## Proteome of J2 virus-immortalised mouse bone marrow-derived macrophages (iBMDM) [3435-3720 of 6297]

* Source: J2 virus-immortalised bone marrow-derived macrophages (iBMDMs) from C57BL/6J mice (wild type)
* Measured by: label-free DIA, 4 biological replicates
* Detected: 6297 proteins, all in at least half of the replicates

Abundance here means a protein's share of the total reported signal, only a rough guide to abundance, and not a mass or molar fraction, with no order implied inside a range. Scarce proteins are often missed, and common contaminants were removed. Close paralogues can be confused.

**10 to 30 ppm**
Aar2 (Protein AAR2 homolog) [Q9D2V5]; Abcc1 (Multidrug resistance-associated protein 1) [O35379]; Abi3 (ABI gene family member 3) [Q8BYZ1]; Abitram (Protein Abitram) [Q80ZQ9]; Actr1b (Beta-centractin) [Q8R5C5]; Acyp1 (Acylphosphatase-1) [P56376]; Adam17 (Disintegrin and metalloproteinase domain-containing protein 17) [Q9Z0F8]; Adat3 (Probable inactive tRNA-specific adenosine deaminase-like protein 3) [Q6PAT0]; Add1 (Alpha-adducin) [Q9QYC0]; Add3 (Gamma-adducin) [Q9QYB5]; Agfg2 (Arf-GAP domain and FG repeat-containing protein 2) [Q80WC7]; Alg8 (Dolichyl pyrophosphate Glc1Man9GlcNAc2 alpha-1,3-glucosyltransferase) [Q6P8H8].
Amacr (Alpha-methylacyl-CoA racemase) [O09174]; Ap1g2 (AP-1 complex subunit gamma-like 2) [O88512]; Appl1 (DCC-interacting protein 13-alpha) [Q8K3H0]; Arb2a (Cotranscriptional regulator ARB2A) [Q3TNH5]; Arhgap22 (Rho GTPase-activating protein 22) [Q8BL80]; Arhgef10l (Rho guanine nucleotide exchange factor 10-like protein) [A2AWP8]; Arhgef7 (Rho guanine nucleotide exchange factor 7) [Q9ES28]; Ascc3 (Activating signal cointegrator 1 complex subunit 3) [E9PZJ8]; Asf1b (Histone chaperone ASF1B) [Q9DAP7]; Atg5 (Autophagy protein 5) [Q99J83]; Bcas3 (BCAS3 microtubule associated cell migration factor) [Q8CCN5]; Bcl2l11 (Bcl-2-like protein 11) [O54918].
Bpnt2 (Golgi-resident adenosine 3',5'-bisphosphate 3'-phosphatase) [Q80V26]; Brat1 (Integrator complex assembly factor BRAT1) [Q8C3R1]; Bud13 (BUD13 homolog) [Q8R149]; Casc3 (Protein CASC3) [Q8K3W3]; Casp6 (Caspase-6) [O08738]; Cbll1 (E3 ubiquitin-protein ligase Hakai) [Q9JIY2]; Ccdc167 (Coiled-coil domain-containing protein 167) [Q9D162]; Ccdc51 (Mitochondrial potassium channel) [Q3URS9]; Ccnh (Cyclin-H) [Q61458]; Ccnk (Cyclin-K) [O88874]; Cdc123 (Translation initiation factor eIF2 assembly protein) [Q8CII2]; Cdc16 (Cell division cycle protein 16 homolog) [Q8R349].
Cdk7 (Cyclin-dependent kinase 7) [Q03147]; Cdk9 (Cyclin-dependent kinase 9) [Q99J95]; Cenatac (Centrosomal AT-AC splicing factor) [Q4VA36]; Cep43 (Centrosomal protein 43) [Q66JX5]; Cerk (Ceramide kinase) [Q8K4Q7]; Cetn2 (Centrin-2) [Q9R1K9]; Cgas (Cyclic GMP-AMP synthase) [Q8C6L5]; Chkb (Choline/ethanolamine kinase) [O55229]; Chm (Rab proteins geranylgeranyltransferase component A 1) [Q9QXG2]; Chmp7 (Charged multivesicular body protein 7) [Q8R1T1]; Ciao2b (Cytosolic iron-sulfur assembly component 2B) [Q9D187]; Cir1 (Corepressor interacting with RBPJ 1) [Q9DA19].
Cnp (2',3'-cyclic-nucleotide 3'-phosphodiesterase) [P16330]; Cog2 (Conserved oligomeric Golgi complex subunit 2) [Q921L5]; Cog6 (Conserved oligomeric Golgi complex subunit 6) [Q8R3I3]; Coq3 (Ubiquinone biosynthesis O-methyltransferase, mitochondrial) [Q8BMS4]; Coq6 (Ubiquinone biosynthesis monooxygenase COQ6, mitochondrial) [Q8R1S0]; Cox19 (Cytochrome c oxidase assembly protein COX19) [Q8K0C8]; Cr1l (Complement component receptor 1-like protein) [Q64735]; Cript (Cysteine-rich PDZ-binding protein) [O70333]; Ctdspl2 (CTD small phosphatase-like protein 2) [Q8BG15]; Cul4a (Cullin-4A) [Q3TCH7]; Cwc25 (Pre-mRNA-splicing factor CWC25 homolog) [Q9DBF7]; Cxxc1 (CXXC-type zinc finger protein 1) [Q9CWW7].
Ddx28 (Probable ATP-dependent RNA helicase DDX28) [Q9CWT6]; Deptor (DEP domain-containing mTOR-interacting protein) [Q570Y9]; Dhx29 (ATP-dependent RNA helicase DHX29) [Q6PGC1]; Dhx8 (ATP-dependent RNA helicase DHX8) [A2A4P0]; Dock7 (Dedicator of cytokinesis protein 7) [Q8R1A4]; Dr1 (Protein Dr1) [Q91WV0]; Dvl2 (Segment polarity protein dishevelled homolog DVL-2) [Q60838]; Echdc2 (Enoyl-CoA hydratase domain-containing protein 2, mitochondrial) [Q3TLP5]; Eef2k (Eukaryotic elongation factor 2 kinase) [O08796]; Egln1 (Egl nine homolog 1) [Q91YE3]; Eif2ak4 (eIF-2-alpha kinase GCN2) [Q9QZ05]; Elp5 (Elongator complex protein 5) [Q99L85].
Eml3 (Echinoderm microtubule-associated protein-like 3) [Q8VC03]; Eng (Endoglin) [Q63961]; Ercc2 (General transcription and DNA repair factor IIH helicase subunit XPD) [O08811]; Ergic3 (Endoplasmic reticulum-Golgi intermediate compartment protein 3) [Q9CQE7]; Ermp1 (Endoplasmic reticulum metallopeptidase 1) [Q3UVK0]; Ero1b (ERO1-like protein beta) [Q8R2E9]; Exoc1 (Exocyst complex component 1) [Q8R3S6]; Exoc3 (Exocyst complex component 3) [Q6KAR6]; Exoc4 (Exocyst complex component 4) [O35382]; Exoc8 (Exocyst complex component 8) [Q6PGF7]; Exosc3 (Exosome complex component RRP40) [Q7TQK4]; Fahd2a (Oxaloacetate tautomerase Fahd2a, mitochondrial) [Q3TC72].
Fam76b (Protein FAM76B) [Q80XP8]; Fam91a1 (Protein FAM91A1) [Q3UVG3]; Fastkd5 (FAST kinase domain-containing protein 5, mitochondrial) [Q7TMV3]; Fxn (Frataxin, mitochondrial) [O35943]; Gabarapl1 (Gamma-aminobutyric acid receptor-associated protein-like 1) [Q8R3R8]; Gabarapl2 (Gamma-aminobutyric acid receptor-associated protein-like 2) [P60521]; Galc (Galactocerebrosidase) [P54818]; Galm (Galactose mutarotase) [Q8K157]; Gbe1 (1,4-alpha-glucan-branching enzyme) [Q9D6Y9]; Gdi1 (Rab GDP dissociation inhibitor alpha) [P50396]; Gfap/Krt8/Vim/… (Glial fibrillary acidic protein) [P03995]; Glrx2 (Glutaredoxin-2, mitochondrial) [Q923X4].
Gltp (Glycolipid transfer protein) [Q9JL62]; Golph3 (Golgi phosphoprotein 3) [Q9CRA5]; Gpn3 (GPN-loop GTPase 3) [Q9D3W4]; Gtf2h2 (General transcription factor IIH subunit 2) [Q9JIB4]; Gtf3c1 (General transcription factor 3C polypeptide 1) [Q8K284]; Gtpbp8 (GTP-binding protein 8) [Q9CY28]; Guf1 (Translation factor Guf1, mitochondrial) [Q8C3X4]; Guk1 (Guanylate kinase) [Q64520]; Heatr6 (HEAT repeat-containing protein 6) [Q6P1G0]; Herc4 (Probable E3 ubiquitin-protein ligase HERC4) [Q6PAV2]; Hgsnat (Heparan-alpha-glucosaminide N-acetyltransferase) [Q3UDW8]; Hook3 (Protein Hook homolog 3) [Q8BUK6].
Hscb (Iron-sulfur cluster co-chaperone protein HscB) [Q8K3A0]; Iba57 (Iron-sulfur cluster assembly factor IBA57, mitochondrial) [Q8CAK1]; Icam2 (Intercellular adhesion molecule 2) [P35330]; Igf1 (Insulin-like growth factor 1) [P05017]; Impact (Protein IMPACT) [O55091]; Ints3 (Integrator complex subunit 3) [Q7TPD0]; Ints9 (Integrator complex subunit 9) [Q8K114]; Irag2 (Inositol 1,4,5-triphosphate receptor associated 2) [Q60664]; Irf2bpl (Probable E3 ubiquitin-protein ligase IRF2BPL) [Q8K3X4]; Irgq (Immunity-related GTPase family Q protein) [Q8VIM9]; Isca2 (Iron-sulfur cluster assembly 2 homolog, mitochondrial) [Q9DCB8]; Itgax (Integrin alpha-X) [Q9QXH4].
Itsn2 (Intersectin-2) [Q9Z0R6]; Jmjd1c (Probable JmjC domain-containing histone demethylation protein 2C) [Q69ZK6]; Jun (Transcription factor Jun) [P05627]; Kdm3b (Lysine-specific demethylase 3B) [Q6ZPY7]; Kif4 (Chromosome-associated kinesin KIF4) [P33174]; L2hgdh (L-2-hydroxyglutarate dehydrogenase, mitochondrial) [Q91YP0]; Letmd1 (LETM1 domain-containing protein 1) [Q924L1]; Lipe (Hormone-sensitive lipase) [P54310]; Lrrc57 (Leucine-rich repeat-containing protein 57) [Q9D1G5]; Lyplal1 (Lysophospholipase-like protein 1) [Q3UFF7]; Maea (E3 ubiquitin-protein transferase MAEA) [Q4VC33]; Maip1 (m-AAA protease-interacting protein 1, mitochondrial) [Q8BHE8].
Malt1 (Mucosa-associated lymphoid tissue lymphoma translocation protein 1 homolog) [Q2TBA3]; Man2a1 (Alpha-mannosidase 2) [P27046]; Map2k3 (Dual specificity mitogen-activated protein kinase kinase 3) [O09110]; Map4k4 (Mitogen-activated protein kinase kinase kinase kinase 4) [P97820]; Mcrip1 (Mapk-regulated corepressor-interacting protein 1) [Q3UGS4]; Mdp1 (Magnesium-dependent phosphatase 1) [Q9D967]; Med15 (Mediator of RNA polymerase II transcription subunit 15) [Q924H2]; Med17 (Mediator of RNA polymerase II transcription subunit 17) [Q8VCD5]; Mgat2 (Alpha-1,6-mannosyl-glycoprotein 2-beta-N-acetylglucosaminyltransferase) [Q921V5]; Mgst3 (Glutathione S-transferase 3, mitochondrial) [Q9CPU4]; Minpp1 (Multiple inositol polyphosphate phosphatase 1) [Q9Z2L6]; Mknk1 (MAP kinase-interacting serine/threonine-protein kinase 1) [O08605].
Mlh1 (DNA mismatch repair protein Mlh1) [Q9JK91]; Mms19 (MMS19 nucleotide excision repair protein homolog) [Q9D071]; Mob4 (MOB-like protein phocein) [Q6PEB6]; Mpdu1 (Mannose-P-dolichol utilization defect 1 protein) [Q9R0Q9]; Mrgbp (MRG/MORF4L-binding protein) [Q9DAT2]; Mrrf (Ribosome-recycling factor, mitochondrial) [Q9D6S7]; Msmo1 (Methylsterol monooxygenase 1) [Q9CRA4]; Mta3 (Metastasis-associated protein MTA3) [Q924K8]; Mtg1 (Mitochondrial ribosome-associated GTPase 1) [Q8R2R6]; Mtif3 (Translation initiation factor IF-3, mitochondrial) [Q9CZD5]; Mtss1 (Protein MTSS 1) [Q8R1S4]; Mvb12a (Multivesicular body subunit 12A) [Q78HU3].
Myadm (Myeloid-associated differentiation marker) [O35682]; Mzt2 (Mitotic-spindle organizing protein 2) [Q9CQ25]; Nab2 (NGFI-A-binding protein 2) [Q61127]; Nbn (Nibrin) [Q9R207]; Ncapd3 (Condensin-2 complex subunit D3) [Q6ZQK0]; Ncoa3 (Nuclear receptor coactivator 3) [O09000]; Ndufv3 (NADH dehydrogenase [ubiquinone] flavoprotein 3, mitochondrial) [Q8BK30]; Nfyb (Nuclear transcription factor Y subunit beta) [P63139]; Nhsl3 (NHS-like protein 3) [A2A7S8]; Nipbl (Nipped-B-like protein) [Q6KCD5]; Nme3 (Nucleoside diphosphate kinase 3) [Q9WV85]; Nrf1 (Nuclear respiratory factor 1) [Q9WU00].
Nrp2 (Neuropilin-2) [O35375]; Nt5dc3 (5'-nucleotidase domain-containing protein 3) [Q3UHB1]; Ntan1 (Protein N-terminal asparagine amidohydrolase) [Q64311]; Nudt3 (Diphosphoinositol polyphosphate phosphohydrolase 1) [Q9JI46]; Oard1 (ADP-ribose glycohydrolase OARD1) [Q8R5F3]; P10404 (MLV-related proviral Env polyprotein); Paip1 (Polyadenylate-binding protein-interacting protein 1) [Q8VE62]; Parp9 (Protein mono-ADP-ribosyltransferase PARP9) [Q8CAS9]; Pcm1 (Pericentriolar material 1 protein) [Q9R0L6]; Pctp (Phosphatidylcholine transfer protein) [P53808]; Pde6d (Retinal rod rhodopsin-sensitive cGMP 3',5'-cyclic phosphodiesterase subunit delta) [O55057]; Peak1 (Inactive tyrosine-protein kinase PEAK1) [Q69Z38].
Pelo (Protein pelota homolog) [Q80X73]; Pex5 (Peroxisomal targeting signal 1 receptor) [O09012]; Phf14 (PHD finger protein 14) [Q9D4H9]; Phf23 (PHD finger protein 23) [Q8BSN5]; Pigt (GPI-anchor transamidase component PIGT) [Q8BXQ2]; Pik3cd (Phosphatidylinositol 4,5-bisphosphate 3-kinase catalytic subunit delta isoform) [O35904]; Pik3cg (Phosphatidylinositol 4,5-bisphosphate 3-kinase catalytic subunit gamma isoform) [Q9JHG7]; Pinx1 (PIN2/TERF1-interacting telomerase inhibitor 1) [Q9CZX5]; Pisd (Phosphatidylserine decarboxylase proenzyme, mitochondrial) [Q8BSF4]; Plcl2 (Inactive phospholipase C-like protein 2) [Q8K394]; Plin2 (Perilipin-2) [P43883]; Plk1 (Serine/threonine-protein kinase PLK1) [Q07832].
Plxnc1 (Plexin-C1) [Q9QZC2]; Pnpla7 (Patatin-like phospholipase domain-containing protein 7) [A2AJ88]; Polr2d (DNA-directed RNA polymerase II subunit RPB4) [Q9D7M8]; Polr3c (DNA-directed RNA polymerase III subunit RPC3) [Q9D483]; Pon2 (Serum paraoxonase/arylesterase 2) [Q62086]; Ppp4r3b (Serine/threonine-protein phosphatase 4 regulatory subunit 3B) [Q922R5]; Prex1 (Phosphatidylinositol 3,4,5-trisphosphate-dependent Rac exchanger 1 protein) [Q69ZK0]; Prorsd1 (Prolyl-tRNA synthetase associated domain-containing protein 1) [Q9D820]; Prune1 (Exopolyphosphatase PRUNE1) [Q8BIW1]; Prune2 (Protein prune homolog 2) [Q52KR3]; Prxl2a (Peroxiredoxin-like 2A) [Q9CYH2]; Ptgs1 (Prostaglandin G/H synthase 1) [P22437].
Ptpn2 (Tyrosine-protein phosphatase non-receptor type 2) [Q06180]; Q3UE31 (Uncharacterized protein KIAA0930 homolog); Q5XFZ0 (UPF0711 protein C18orf21 homolog); Q9CWU4 (UPF0690 protein C1orf52 homolog); Rab4b (Ras-related protein Rab-4B) [Q91ZR1]; Racgap1 (Rac GTPase-activating protein 1) [Q9WVM1]; Ralgapb (Ral GTPase-activating protein subunit beta) [Q8BQZ4]; Rcn1 (Reticulocalbin-1) [Q05186]; Rcn2 (Reticulocalbin-2) [Q8BP92]; Reps1 (RalBP1-associated Eps domain-containing protein 1) [O54916]; Retsat (All-trans-retinol 13,14-reductase) [Q64FW2]; Rhot2 (Mitochondrial Rho GTPase 2) [Q8JZN7].
Rnf2 (E3 ubiquitin-protein ligase RING2) [Q9CQJ4]; Rnf7 (RING-box protein 2) [Q9WTZ1]; Rpusd2 (Pseudouridylate synthase RPUSD2) [Q149F1]; Runx1 (Runt-related transcription factor 1) [Q03347]; Rwdd1 (RWD domain-containing protein 1) [Q9CQK7]; Rxrb (Retinoic acid receptor RXR-beta) [P28704]; Scd2/Scd1 (Stearoyl-CoA desaturase 2) [P13011]; Septin8 (Septin-8) [Q8CHH9]; Setdb1 (Histone-lysine N-methyltransferase SETDB1) [O88974]; Sfr1 (Swi5-dependent recombination DNA repair protein 1 homolog) [Q8BP27]; Sfswap (Splicing factor, suppressor of white-apricot homolog) [Q3USH5]; Slc12a2 (Solute carrier family 12 member 2) [P55012].
Slc35f6 (Solute carrier family 35 member F6) [Q8VE96]; Slc4a2 (Anion exchange protein 2) [P13808]; Slco4a1 (Solute carrier organic anion transporter family member 4A1) [Q8K078]; Snap47 (Synaptosomal-associated protein 47) [Q8R570]; Snip1 (Smad nuclear-interacting protein 1) [Q8BIZ6]; Spg7 (Mitochondrial inner membrane m-AAA protease component paraplegin) [Q3ULF4]; Spn (Leukosialin) [P15702]; Sppl2a (Signal peptide peptidase-like 2A) [Q9JJF9]; Srxn1 (Sulfiredoxin-1) [Q9D975]; Stambp (STAM-binding protein) [Q9CQ26]; Stim1 (Stromal interaction molecule 1) [P70302]; Stk10 (Serine/threonine-protein kinase 10) [O55098].
Stx3 (Syntaxin-3) [Q64704]; Stxbp1 (Syntaxin-binding protein 1) [O08599]; Syf2 (Pre-mRNA-splicing factor SYF2) [Q9D198]; Tacc3 (Transforming acidic coiled-coil-containing protein 3) [Q9JJ11]; Tango2 (Transport and Golgi organization 2 homolog) [P54797]; Tbcd (Tubulin-specific chaperone D) [Q8BYA0]; Tdp1 (Tyrosyl-DNA phosphodiesterase 1) [Q8BJ37]; Tefm (Transcription elongation factor, mitochondrial) [Q5SSK3]; Telo2 (Telomere length regulation protein TEL2 homolog) [Q9DC40]; Terf2 (Telomeric repeat-binding factor 2) [O35144]; Thada (tRNA (32-2'-O)-methyltransferase regulator THADA) [A8C756]; Tle3 (Transducin-like enhancer protein 3) [Q08122].
Tlr7 (Toll-like receptor 7) [P58681]; Tm9sf1 (Transmembrane 9 superfamily member 1) [Q9DBU0]; Tmem106b (Transmembrane protein 106B) [Q80X71]; Tmem175 (Endosomal/lysosomal proton channel TMEM175) [Q9CXY1]; Tor3a (Torsin-3A) [Q9ER38]; Trim56 (E3 ubiquitin-protein ligase TRIM56) [Q80VI1]; Trmt1l (tRNA (guanine(27)-N(2))-dimethyltransferase) [A2RSY6]; Tsen54 (tRNA-splicing endonuclease subunit Sen54) [Q8C2A2]; Ttc38 (Tetratricopeptide repeat protein 38) [A3KMP2]; Tut1 (Speckle targeted PIP5K1A-regulated poly(A) polymerase) [Q8R3F9]; Tyw1 (S-adenosyl-L-methionine-dependent tRNA 4-demethylwyosine synthase TYW1) [Q8BJM7]; Ubqln1 (Ubiquilin-1) [Q8R317].
Ubxn6 (UBX domain-containing protein 6) [Q99PL6]; Use1 (Vesicle transport protein USE1) [Q9CQ56]; Usp24 (Ubiquitin carboxyl-terminal hydrolase 24) [B1AY13]; Usp4 (Ubiquitin carboxyl-terminal hydrolase 4) [P35123]; Usp47 (Ubiquitin carboxyl-terminal hydrolase 47) [Q8BY87]; Vps28 (Vacuolar protein sorting-associated protein 28 homolog) [Q9D1C8]; Vps53 (Vacuolar protein sorting-associated protein 53 homolog) [Q8CCB4]; Washc3 (WASH complex subunit 3) [Q9CR27]; Wdr26 (WD repeat-containing protein 26) [Q8C6G8]; Wdr37 (WD repeat-containing protein 37) [Q8CBE3]; Wdr4 (tRNA (guanine-N(7)-)-methyltransferase non-catalytic subunit WDR4) [Q9EP82]; Wdr41 (WD repeat-containing protein 41) [Q3UDP0].
Wdr62 (WD repeat-containing protein 62) [Q3U3T8]; Wdr76 (WD repeat-containing protein 76) [A6PWY4]; Xrn1 (5'-3' exoribonuclease 1) [P97789]; Yju2 (Splicing factor YJU2) [Q9D6J3]; Ypel5 (Protein yippee-like 5) [P62700]; Zcchc9 (Zinc finger CCHC domain-containing protein 9) [Q8R1J3]; Zdhhc5 (Palmitoyltransferase ZDHHC5) [Q8VDZ4]; Zeb2 (Zinc finger E-box-binding homeobox 2) [Q9R0G7]; Znf598 (E3 ubiquitin-protein ligase ZNF598) [Q80YR4]; Zzef1 (Zinc finger ZZ-type and EF-hand domain-containing protein 1) [Q5SSH7].